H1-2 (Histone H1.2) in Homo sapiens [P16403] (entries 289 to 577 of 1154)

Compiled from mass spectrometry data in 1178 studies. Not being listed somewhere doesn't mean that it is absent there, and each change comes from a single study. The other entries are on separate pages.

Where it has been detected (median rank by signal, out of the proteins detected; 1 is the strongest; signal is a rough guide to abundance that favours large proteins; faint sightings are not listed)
- honeycomb cyst airway | #250 of 3500 (1 study)
- lung | #290 of 4700 (7 studies, 43 to 2200)
- chorionic villi | #120 of 770 (1 study)
- aortic endothelial cells | #330 of 6100 (2 studies, 240 to 420)
- SeAx cells | #250 of 3500 (1 study)
- AMO-1 cells | #270 of 3900 (2 studies, 17 to 510)
- differentiated neural progenitor cells | #330 of 5900 (1 study)
- NT2-D1 cells | #300 of 4800 (1 study)
- lung endothelial cells | #390 of 8500 (1 study)
- hair shaft | #89 of 440 (1 study)
- MDA-MB-436 cells | #170 of 1600 (1 study)
- heart left ventricle | #320 of 5500 (3 studies, 260 to 3800)
- intestinal epithelial cell monolayers | #320 of 5500 (1 study)
- skin fibroblasts | #280 of 4300 (8 studies, middle half 220 to 570)
- CuFi-5 cells | #260 of 3700 (1 study)
- MDA-MB-231 cells | #280 of 4000 (29 studies, middle half 64 to 830)
- imBMEP-A cells | #260 of 3500 (1 study)
- melanoma | #380 of 7300 (3 studies, 140 to 4900)
- podocytes | #240 of 2900 (1 study)
- subcutaneous adipose tissue | #220 of 2200 (3 studies, 160 to 910)
- Caki-1 cells | #190 of 1700 (2 studies, 90 to 290)
- abdominal aorta | #110 of 600 (1 study)
- QH cells | #280 of 3500 (1 study)
- PEO1 cells | #370 of 6300 (1 study)
- OCI-AML2 cells | #340 of 5200 (2 studies, 24 to 660)
- craniopharyngioma | #340 of 5300 (1 study)
- dermal fibroblasts | #350 of 5400 (8 studies, middle half 110 to 560)
- liver endothelial cells | #440 of 8400 (1 study)
- NP/inner annulus fibrosus | #150 of 990 (1 study)
- inner annulus fibrosus | #150 of 970 (1 study)
- kidney endothelial cells | #450 of 8500 (1 study)
- diffuse intrinsic pontine glioma cells | #250 of 2600 (1 study)
- NUGC cells | #240 of 2200 (1 study)
- esophagus | #230 of 2100 (3 studies, 130 to 820)
- colon | #330 of 4400 (4 studies, 140 to 1500)
- nucleus pulposus | #140 of 830 (1 study)
- colon organoids | #290 of 3300 (1 study)
- trophectoderm stem cells | #280 of 3000 (1 study)
- colon submucosa/wall | #290 of 3000 (1 study)
- intracellular in epithelial cells (Pseudomonas aeruginosa with Homo sapiens) | #340 of 4200 (1 study)
- thrombus | #220 of 1800 (2 studies, 28 to 420)
- cervix | #110 of 460 (1 study)
- white matter | #240 of 2000 (4 studies, 67 to 4600)
- peripheral blood mononuclear cells | #430 of 6300 (3 studies, 71 to 940)
- blood neutrophils | #340 of 3800 (9 studies, middle half 61 to 950)
- lung adenocarcinoma cells | #460 of 7100 (2 studies, 300 to 620)
- distal colon | #220 of 1600 (1 study)
- kidney | #220 of 1500 (4 studies, 130 to 1900)
- LNCaP cells | #330 of 3400 (5 studies, 37 to 1200)
- HFF-1 cells | #410 of 5400 (3 studies, 88 to 2200)
- HUVEC | #450 of 6500 (5 studies, 320 to 3600)
- SNU-C5 cells (Homo sapiens with Escherichia coli) | #540 of 9100 (1 study)
- skin | #240 of 1800 (7 studies, 26 to 2200)
- MD55A3 cells | #500 of 7700 (1 study)
- tumor | #460 of 6200 (1 study)
- kidney tubules | #410 of 5000 (1 study)
- Huh1 cells | #450 of 5900 (2 studies, 380 to 520)
- BT-474 cells | #460 of 6100 (3 studies, 220 to 1100)
- PANC-1 and stellate cell co-culture | #280 of 2200 (1 study)
- small airway | #310 of 2600 (1 study)
- proximal colon | #240 of 1600 (1 study)
- luminal progenitor cells | #470 of 5800 (1 study)
- microglia | #520 of 7200 (1 study)
- MSTO-211H spheroids | #120 of 360 (1 study)
- glioblastoma tumor | #350 of 3100 (1 study)
- PL45 cells | #310 of 2500 (1 study)
- epidermal keratinocytes | #360 of 3400 (2 studies, 16 to 710)
- naive T cells | #460 of 5400 (1 study)
- MCF10A cells | #470 of 5600 (9 studies, middle half 140 to 540)
- ovarian clear cell carcinoma cells | #500 of 6100 (1 study)
- sputum | #210 of 1100 (2 studies, 160 to 260)
- tear fluid and conjunctival cells | #210 of 1100 (1 study)
- coronary artery | #190 of 880 (1 study)
- terminal ileum | #250 of 1500 (1 study)
- PSN1 cells | #610 of 8900 (1 study)
- LS174T cells | #440 of 4700 (2 studies, 420 to 470)
- HUVEC-CS cells | #500 of 5900 (1 study)
- hepatocyte spheroids | #380 of 3200 (3 studies, 77 to 460)
- iPSC-derived midbrain dopaminergic neurons | #550 of 6800 (2 studies, 12 to 1100)
- SNU-C5 cells | #590 of 8000 (1 study)
- ovarian carcinoma | #440 of 4400 (1 study)
- HLE-B3 cells | #460 of 4600 (1 study)
- SK-MEL-2 cells | #540 of 6600 (1 study)
- foreskin fibroblasts | #370 of 3000 (3 studies, 170 to 2000)
- OMM2.3 cells | #390 of 3300 (1 study)
- endothelial cells | #440 of 4300 (1 study)
- internal thoracic artery endothelial cells | #370 of 3000 (1 study)
- HaCaT cells | #340 of 2500 (9 studies, middle half 91 to 380)
- cerebellar cortex | #230 of 1100 (2 studies, 150 to 310)
- OVCAR-8 cells | #540 of 6000 (3 studies, 78 to 2600)
- differentiated neurons | #390 of 3200 (1 study)
- OPM-2 cells | #620 of 8100 (1 study)
- mammary xenograft tumor (Homo sapiens with Mus musculus) | #630 of 8100 (1 study)
- JJN-3 cells | #640 of 8400 (1 study)
- bone marrow | #440 of 3800 (2 studies, 410 to 460)
- NUGC-4 cells | #340 of 2300 (1 study)
- HPDE cells | #360 of 2500 (1 study)
- tumor interstitial fluid | #340 of 2200 (1 study)
- epiretinal membrane | #250 of 1200 (1 study)
- visceral adipose tissue | #320 of 1900 (2 studies, 120 to 520)
- nasal epithelium ALI culture | #480 of 4300 (1 study)
- SUIT-2 cells | #370 of 2500 (1 study)
- ovarian tumor | #630 of 7300 (1 study)
- AML blasts | #560 of 5800 (2 studies, 14 to 1100)
- hTERT RPE-1 cells | #660 of 7800 (2 studies, 190 to 1100)
- air-liquid interface bronchial epithelial cultures (Homo sapiens with Rhinovirus C) | #320 of 1900 (1 study)
- nasal epithelium ALI culture (Homo sapiens with Severe acute respiratory syndrome coronavirus 2) | #490 of 4300 (1 study)
- Huh7 cells | #620 of 6900 (13 studies, middle half 150 to 1800)
- Hs 766T cells | #390 of 2700 (1 study)
- spinal cord | #220 of 820 (1 study)
- SiHa cells (Homo sapiens with Human papillomavirus type 16) | #480 of 3900 (1 study)
- subplate | #220 of 830 (1 study)
- oral squamous cell carcinoma tissue | #320 of 1700 (1 study)
- induced pluripotent stem cells | #670 of 7300 (12 studies, middle half 180 to 950)
- embryonic stem cells | #670 of 7200 (5 studies, 16 to 1600)
- midbrain organoids | #530 of 4400 (2 studies, 230 to 820)
- MKN45 cells | #390 of 2400 (1 study)
- retina | #510 of 4100 (2 studies, 32 to 1000)
- MDA-MB-468 cells | #560 of 4800 (4 studies, 200 to 1200)
- HFE145 cells | #390 of 2400 (1 study)
- CFPAC-1 cells | #390 of 2300 (1 study)
- proximal tubular epithelial cells | #640 of 6400 (1 study)
- LP-1 cells | #730 of 8100 (1 study)
- skeletal muscle fibers | #360 of 2000 (6 studies, 190 to 1200)
- HT-1080 cells | #680 of 6600 (4 studies, 97 to 5000)
- monocyte-derived dendritic cells | #380 of 2100 (1 study)
- teratoma | #490 of 3400 (1 study)
- glomerulus | #320 of 1400 (5 studies, 180 to 1100)
- mammary epithelial and breast cancer cell lines | #550 of 4300 (1 study)
- NCI-H1650 cells | #490 of 3300 (1 study)
- NCI-H929 cells | #780 of 8500 (1 study)
- Capan-2 cells | #420 of 2400 (1 study)
- bone marrow stromal stem cells | #520 of 3700 (1 study)
- KBM-7 cells | #750 of 7500 (1 study)
- fibroblastic foci | #450 of 2700 (1 study)
- H226 cells | #490 of 3100 (1 study)
- MOLT-4 cells | #650 of 5600 (2 studies, 180 to 1100)
- iPSC-derived neurons | #720 of 6800 (4 studies, 180 to 1000)
- bronchial epithelial cells | #530 of 3600 (2 studies, 47 to 1000)
- vagina (microbial community with Homo sapiens) | #200 of 520 (1 study)
- OMM2.5 cells | #510 of 3400 (1 study)
- colorectal adenoma | #640 of 5200 (2 studies, 96 to 1200)
- rectal cancer | #590 of 4000 (1 study)
- cerebellum | #550 of 3500 (4 studies, 380 to 1800)
- MEG-01 cells | #810 of 7400 (1 study)
- ChiPS4 cells | #580 of 3900 (1 study)
- Kasumi-1 cells | #690 of 5200 (2 studies, 54 to 1300)
- Hs 578T cells | #750 of 5800 (1 study)
- trophectoderm-like cells | #940 of 8600 (1 study)
- pancreatic tumor | #880 of 7600 (3 studies, 610 to 1700)
- testicular peritubular cells | #340 of 1200 (1 study)
- pancreatic stellate cells | #520 of 2600 (2 studies, 160 to 880)
- hepatocytes | #630 of 3800 (6 studies, 180 to 1400)
- memory T cells | #760 of 5500 (1 study)
- A431 cells | #810 of 6200 (2 studies, 140 to 1500)
- cardiac endothelial cells | #950 of 8400 (1 study)
- glioblastoma | #590 of 3200 (7 studies, 35 to 2600)
- Hs68 cells | #360 of 1200 (1 study)
- gastric tumor tissue | #410 of 1500 (1 study)
- liver sinusoidal endothelial cells | #880 of 6800 (1 study)
- coronary artery endothelial cells | #670 of 3900 (2 studies, 330 to 1000)
- A1847 cells | #710 of 4400 (1 study)
- A549 cells (Homo sapiens with Simian adenovirus Y25 with Severe acute respiratory syndrome coronavirus 2) | #870 of 6400 (1 study)
- NCM460 cells | #400 of 1300 (1 study)
- HFFF2 cells | #910 of 6700 (1 study)
- pericytes (Homo sapiens with Human immunodeficiency virus 1 with Severe acute respiratory syndrome coronavirus 2) | #910 of 6500 (1 study)
- HPAC cells | #560 of 2400 (1 study)
- MM.1S cells | #870 of 5900 (5 studies, 28 to 1700)
- stratum corneum | #680 of 3500 (1 study)
- skeletal muscle myotubes | #680 of 3400 (2 studies, 300 to 1000)
- epithelium overlying fibroblastic foci | #580 of 2500 (1 study)
- thoracic aorta | #970 of 6800 (1 study)
- pleura | #890 of 5500 (1 study)
- alveoli | #450 of 1400 (1 study)
- HepaRG cells | #580 of 2300 (2 studies, 330 to 830)
- inner limiting membrane | #320 of 670 (1 study)
- keratinocytes | #780 of 4000 (2 studies, 640 to 930)
- pericytes (Homo sapiens with Severe acute respiratory syndrome coronavirus 2) | #1000 of 6500 (1 study)
- skeletal muscle | #580 of 2200 (9 studies, middle half 260 to 720)
- A-498 cells | #1100 of 7400 (1 study)
- NB4 cells | #900 of 4900 (2 studies, 28 to 1800)
- A549 cells (Homo sapiens with Severe acute respiratory syndrome coronavirus 2) | #830 of 4100 (4 studies, 50 to 1200)
- frontal cortex | #750 of 3300 (3 studies, 460 to 1500)
- cardiac fibroblasts | #740 of 3200 (2 studies, 710 to 770)
- Caco-2 cells | #1100 of 6800 (3 studies, 33 to 2800)
- gingiva | #500 of 1400 (1 study)
- mammary gland | #410 of 950 (1 study)
- nasal mucosa | #670 of 2400 (2 studies, 160 to 1200)
- acute myeloid leukemia cells | #890 of 4300 (1 study)
- 1BR3-hTERT cells | #1200 of 7400 (1 study)
- urine | #650 of 2200 (3 studies, 590 to 1100)
- T cells | #870 of 4000 (5 studies, 6 to 1300)
- iPSC-derived retinal pigment epithelium | #1200 of 7600 (1 study)
- HCA2 fibroblasts | #610 of 2000 (1 study)
- OKF6/TERT1 cells | #900 of 4100 (1 study)
- mesenchymal stem cells | #1200 of 6800 (3 studies, 60 to 1400)
- liver | #1000 of 5000 (12 studies, middle half 290 to 1600)
- stem cell-derived cardiomyocyte aggregates | #890 of 4000 (1 study)
- bronchial epithelial cells (Homo sapiens with Severe acute respiratory syndrome coronavirus 2) | #1000 of 5400 (1 study)
- OE33 cells | #960 of 4600 (2 studies, 98 to 1800)
- breast lobules | #430 of 900 (1 study)
- WM239A cells | #1200 of 7200 (1 study)
- epidermis | #660 of 2100 (2 studies, 160 to 1200)
- DKFZ-BT40 cells | #1100 of 5600 (1 study)
- low-grade serous ovarian carcinoma cell lines | #1100 of 5500 (1 study)
- BeWo b30 cells | #930 of 4000 (1 study)
- cytotrophoblast progenitor cells | #800 of 2900 (1 study)
- blood outgrowth endothelial cells | #1400 of 8300 (1 study)
- pancreatic islets | #960 of 4100 (4 studies, 41 to 3200)
- prostate | #600 of 1600 (2 studies, 150 to 1100)
- pericytes | #1200 of 6500 (1 study)
- kidney cortex | #1200 of 6200 (1 study)
- Caco-2 cells (Homo sapiens with Severe acute respiratory syndrome coronavirus 2) | #1100 of 5200 (3 studies, 160 to 3200)
- prostate tumor orthograft (Homo sapiens with Mus musculus) | #830 of 3000 (1 study)
- myospheres | #760 of 2500 (1 study)
- uterine fluid | #760 of 2400 (1 study)
- KMS-34 cells | #1100 of 4700 (1 study)
- A2780 cells | #1300 of 7300 (3 studies, 6 to 3100)
- bronchial epithelial cells (Homo sapiens with Severe acute respiratory syndrome-related coronavirus) | #1200 of 5400 (1 study)
- dermal lymphatic endothelial cells | #1100 of 4600 (1 study)
- exocrine pancreas | #1200 of 5800 (2 studies, 350 to 2100)
- LNCaP-abl cells | #720 of 1900 (1 study)
- LN-229 cells | #900 of 2900 (1 study)
- iPS cells | #1400 of 7100 (2 studies, 440 to 2400)
- 293T cells | #1200 of 5400 (2 studies, 56 to 2400)
- ABC-1 cells | #970 of 3300 (1 study)
- DKFZ-BT66 cells | #1300 of 5700 (1 study)
- sural nerve | #520 of 920 (1 study)
- neural stem cell spheroids | #880 of 2600 (1 study)
- fibroblasts | #1300 of 5700 (6 studies, 120 to 3600)
- HCC827 cells | #540 of 960 (1 study)
- lung tumor | #1300 of 5700 (4 studies, 36 to 2200)
- pancreatic ductal adenocarcinoma xenograft (Homo sapiens with Mus musculus) | #920 of 2800 (1 study)
- tear fluid | #980 of 3200 (2 studies, 640 to 1300)
- breast tumor | #1100 of 4000 (2 studies, 9 to 2200)
- WM-266-4 cells | #870 of 2500 (1 study)
- Panc-1 cells | #1400 of 5900 (6 studies, 300 to 5300)
- AsPC-1 cells | #1000 of 3200 (2 studies, 810 to 1200)
- OV231 cells | #1500 of 7200 (1 study)
- pancreatic cancer cells | #1500 of 6300 (1 study)
- Huh7 cells (Homo sapiens with Dengue virus) | #790 of 1800 (1 study)
- HMC3 cells | #1700 of 8100 (2 studies, 89 to 3300)
- adipocytes | #1000 of 3000 (1 study)
- pancreatic cancer cell lines | #1100 of 3500 (1 study)
- RPMI 8226 cells | #1300 of 4900 (1 study)
- iPSC-derived endothelial cells | #1600 of 6700 (1 study)
- middle temporal gyrus | #1100 of 3200 (1 study)
- U251 cells | #1400 of 5400 (3 studies, 240 to 2200)
- colon mucosa | #1100 of 3100 (2 studies, 650 to 1500)
- RPE1 cells | #1000 of 3000 (4 studies, 19 to 2400)
- Huh7 cells (Homo sapiens with Zika virus) | #820 of 1800 (1 study)
- HPAF-II cells | #1000 of 2700 (1 study)
- H9 embryonic stem cells | #1300 of 4600 (1 study)
- UPMM3 cells | #1100 of 3200 (1 study)
- UPMD2 cells | #1100 of 3200 (1 study)
- MRC-5 cells | #1400 of 4700 (2 studies, 190 to 2600)
- BPH1 cells | #810 of 1600 (1 study)
- brain microvascular endothelial cells | #1500 of 5300 (3 studies, 240 to 2000)
- nasal secretions | #770 of 1400 (1 study)
- NB1 cells | #1900 of 8300 (2 studies, 54 to 3800)
- induced neurons | #1500 of 4800 (2 studies, 680 to 2200)
- sensorimotor cortex | #1200 of 3200 (1 study)
- A549 cells (Homo sapiens with Human adenovirus C serotype 5) | #1600 of 5600 (1 study)
- paraganglioma | #1200 of 3500 (1 study)
- cancer cell lines | #1800 of 6900 (2 studies, 9 to 3500)
- embryoid bodies | #1800 of 7200 (1 study)
- meningioma | #1000 of 2100 (1 study)
- iPSC-derived neuronal cells | #1900 of 7600 (1 study)
- HaCaT cells (Homo sapiens with Human alphaherpesvirus 1) | #1700 of 5800 (1 study)
- AC16 cells | #1800 of 6500 (2 studies, 9 to 3500)
- H4 cells | #1600 of 5100 (1 study)
- RC-K8 cells | #2000 of 7800 (1 study)
- WI-38 cells | #1100 of 2500 (1 study)
- primary hepatocytes | #1700 of 5400 (2 studies, 1500 to 1800)
- VCaP cells | #1800 of 6300 (2 studies, 46 to 3600)
- HFFF-TERT fibroblasts (Homo sapiens with human cytomegalovirus) | #2000 of 7300 (1 study)
- iPSC-derived astrocytes (Homo sapiens with JC polyomavirus) | #2000 of 7600 (1 study)
- brain | #1700 of 5100 (3 studies, 61 to 1700)
- pancreatic duct-like organoids | #1500 of 3900 (1 study)
- Huh7 cells (Homo sapiens with Poliovirus) | #990 of 1800 (1 study)
- medulloblastoma | #2100 of 7700 (2 studies, 15 to 4100)
- SGBS preadipocytes | #1200 of 2600 (1 study)
- BxPC-3 cells | #1100 of 2400 (1 study)
- astrocytes (Homo sapiens with Human immunodeficiency virus 1 with Severe acute respiratory syndrome coronavirus 2) | #1800 of 5600 (1 study)
- K029A cells | #1900 of 6600 (1 study)
- naive pluripotent stem cells | #1600 of 4300 (1 study)
- BT-549 cells | #2000 of 7000 (3 studies, 590 to 2700)
- soleus muscle | #1800 of 5800 (1 study)
- tubulointerstitium | #870 of 1300 (1 study)